**Mal2, Protein MAL2, Mus musculus**

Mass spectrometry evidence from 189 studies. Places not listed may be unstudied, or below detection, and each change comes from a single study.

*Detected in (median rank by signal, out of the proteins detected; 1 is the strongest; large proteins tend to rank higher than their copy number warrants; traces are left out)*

lung — no. 440 of 5800 (13 studies, middle half 270 to 2400)
dentate gyrus — no. 390 of 3800 (2 studies, 160 to 620)
intestinal crypt (Paneth cell-enriched) — no. 260 of 1000 (1 study)
primary hepatocytes — no. 590 of 4900 (2 studies, 300 to 880)
cerebral cortex — no. 550 of 3900 (6 studies, 400 to 740)
hypothalamus — no. 630 of 4700 (4 studies, 340 to 1800)
hippocampus — no. 660 of 4800 (24 studies, middle half 440 to 1100)
striatum — no. 640 of 4500 (5 studies, 250 to 2300)
hepatocytes — no. 680 of 3900 (3 studies, 560 to 930)
corpus callosum — no. 780 of 5100 (2 studies, 720 to 850)
medial prefrontal cortex — no. 540 of 2400 (1 study)
frontal cortex — no. 590 of 2800 (2 studies, 360 to 820)
stomach — no. 1100 of 8000 (2 studies, 730 to 1600)
intestinal villus — no. 410 of 1000 (1 study)
olfactory bulb — no. 790 of 3600 (1 study)
cortex — no. 760 of 3400 (2 studies, 430 to 1100)
proximal colon — no. 1100 of 5900 (1 study)
intestinal organoids — no. 1100 of 5300 (2 studies, 650 to 1600)
liver — no. 1200 of 5300 (42 studies, middle half 810 to 1700)
brain — no. 1200 of 5100 (28 studies, middle half 720 to 1600)
kidney — no. 1500 of 7400 (7 studies, 480 to 6000)
intestine — no. 1500 of 7800 (2 studies, 1500 to 1600)
distal colon — no. 1400 of 6000 (1 study)
ileum — no. 1400 of 6100 (1 study)
colon — no. 1600 of 8200 (4 studies, 1200 to 1700)
forebrain — no. 790 of 1800 (1 study)
small intestine — no. 1600 of 6900 (1 study)
feces — no. 600 of 990 (1 study)
lung tumor — no. 1400 of 5500 (1 study)
intestinal epithelial cells — no. 1700 of 7300 (1 study)
mixed forebrain culture — no. 1200 of 3300 (1 study)
nucleus accumbens — no. 960 of 1900 (3 studies, 440 to 1100)
hippocampal neurons — no. 2000 of 7300 (2 studies, 1100 to 3000)
kidney tubules — no. 2000 of 6100 (2 studies, 1500 to 2600)
pancreatic islets — no. 2400 of 8500 (2 studies, 2300 to 2500)
caudate putamen — no. 1000 of 1500 (1 study)
colon epithelial cells — no. 1700 of 3900 (2 studies, 1400 to 2000)
jejunum — no. 2200 of 5400 (3 studies, 630 to 2300)
primary neurons — no. 3000 of 9200 (1 study)
small cell lung cancer cells — no. 2400 of 5700 (1 study)
pancreas — no. 2700 of 7400 (2 studies, 1900 to 3600)
glomerulus — no. 2400 of 5100 (2 studies, 2300 to 2500)
subcutaneous white adipose tissue — no. 2900 of 6900 (2 studies, 2100 to 3600)
sciatic nerve — no. 2900 of 6700 (4 studies, 2000 to 4400)
alveolar type 2 cells — no. 2200 of 3700 (1 study)
pancreatic cancer cells — no. 3100 of 7100 (1 study)
cecum — no. 2500 of 4200 (1 study)
thalamus — no. 2800 of 5200 (2 studies, 1000 to 4700)
LM3 cells — no. 3100 of 5800 (1 study)
cerebellum — no. 3400 of 6500 (2 studies, 3100 to 3700)
Hepa 1-6 cells — no. 3800 of 7800 (1 study)
retina — no. 3500 of 6100 (2 studies, 3100 to 3900)
cortical neurons — no. 3900 of 6000 (1 study)
brain endothelial cells — no. 4400 of 7200 (1 study)

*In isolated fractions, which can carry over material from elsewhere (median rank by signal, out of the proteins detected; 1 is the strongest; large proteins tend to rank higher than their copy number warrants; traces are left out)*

hippocampus, synaptosomes — no. 72 of 5000 (3 studies, 71 to 400)
hippocampus, P2 membrane fraction — no. 91 of 2900 (1 study)
cerebral cortex, synaptosomes — no. 340 of 8100 (1 study)
cortical neuron neurites, neurites — no. 300 of 4500 (1 study)
hippocampus, cytosol — no. 540 of 7800 (1 study)
cerebral cortex, cytosol — no. 690 of 8200 (1 study)
striatum synaptosomes, synaptosomes — no. 390 of 2500 (1 study)
frontal cortex, synaptosomes — no. 460 of 2800 (1 study)
striatum, synaptic membranes — no. 530 of 2400 (1 study)
liver, membranes — no. 760 of 3500 (1 study)
iKras PDAC cells, RNA-bound proteins (OOPS interface) — no. 760 of 2600 (1 study)
cortical neuron soma, soma — no. 1600 of 5800 (1 study)

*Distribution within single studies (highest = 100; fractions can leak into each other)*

intestinal crypt (Paneth cell-enriched) 100, intestinal villus 56, intestinal smooth muscle 5
lung 100
cerebral cortex 100, hippocampus 90, cerebellum 18
brain 100, kidney 45, liver 39
dorsal spinal cord 100, sciatic nerve 51, dorsal root ganglion 30
fractions of 4T1 cells: motile vesicles 100, 2800 g pellet 91, large extracellular vesicles 81, blebbisomes 12, down to small extracellular vesicles 4

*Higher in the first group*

brain of C57BL/6J mice | 4 weeks vs 1 week of age | 3.6x (n=9)
inguinal white adipose tissue of adult male C57BL/6J mice | high-fat diet-induced obesity vs chow-fed control | 4.6x (n=5)
kidney of C57BL/6J mice | 4 weeks vs 1 week of age | 1.7x (n=10)
extracted fraction of kidneys from mice | Pkd1nl/nl vs wild type | 6x (n=4)
mouse kidney medullary (KM) cells | ethanol vs untreated, in wild-type cells | quantified only in WT EtOH (n=3)
back skin of adult mice | imiquimod with vehicle gel vs vehicle gel only | 2.1x (n=6)

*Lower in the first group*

RNA-crosslinked protein interface fraction (OOPS) of mouse iKras pancreatic ductal adenocarcinoma cells | Kras G12D induction (doxycycline 24 h) vs uninduced | 1.9x (n=6)
liver of male C57BL/6 mice | CCl4 vs olive oil control | 1.3x (n=3)
lung tissue of mice | bleomycin vs saline, in Vcan heterozygous mice | 3.4x (n=3)
sciatic nerve of 4-week-old male mice | spared nerve injury vs sham surgery, 14 days after | 1.9x (n=6)
back skin of adult mice | zileuton vs vehicle gel, both with imiquimod | 1.6x (n=6)
back skin of adult mice | cligosiban vs vehicle gel, both with imiquimod | 1.5x (n=6)
tears of adult female mice | corneal abrasion (18 h) vs basal, in Pax6+/+ mice | 2.7x (n=5)
tears of adult male mice | corneal abrasion (18 h) vs basal, in Pax6+/+ mice | 2.3x (n=5)

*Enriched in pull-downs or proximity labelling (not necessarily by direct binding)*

streptavidin pull-downs of biotinylated proteins from isolated cortical blood vessels of adult mice with astrocyte-specific AAV expression | astrocyte TurboID endfoot pull-down vs tdTomato control pull-down, both PBS-injected | 2.7x (n=3)
streptavidin pull-downs of biotinylated proteins from isolated cortical blood vessels of adult mice with astrocyte-specific AAV expression | astrocyte TurboID endfoot pull-down vs tdTomato control pull-down, both LPS-injected | 3.1x (n=3)
biotinylated proteins captured from hippocampal CA1 pyramidal neurons of mice | PSD95 intrabody-TurboID vs control TurboID, wild-type mice, 6 months | 2.5x (n=4)

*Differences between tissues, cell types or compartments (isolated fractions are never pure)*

extracellular vesicles from mouse 4T1 breast cancer cells | MoVes vs small EVs | 19x higher (n=3)
Mus musculus | brain capillary fraction vs whole brain lysate | 9.8x lower (n=4)
Mus musculus | isolated brain endothelial cells vs full brain tissue | 36x lower (n=4)
Salmonella-infected cecal mucosa of adult C57BL/6 mice, laser-capture microdissected, day 3 after infection | FnBPA5-positive vs FnBPA5-negative regions | 7.6x lower (n=4)
Mus musculus | dorsal spinal cord vs dorsal root ganglia | 3.2x higher (n=6)
laser-capture microdissected regions of mouse small intestine | crypt region (Paneth cell-enriched) vs smooth muscle | 18x higher (n=3)
Mus musculus | kidney vs brain | 2.3x lower (n=2)
Mus musculus | liver vs brain | 2.6x lower (n=2)
Mus musculus | lung vs kidney | quantified only in lung (n=3)
Mus musculus membranes | lung vs liver | 8.4x higher (n=3)
Mus musculus | epithelial cell-enriched fraction vs whole jejunum tissue | 2.2x higher (n=9)

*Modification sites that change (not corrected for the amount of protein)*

S2 phosphorylation (Q8BI08): liver of mice | long-acting glucagon analogue vs vehicle, chow diet | 1.8x higher (n=4)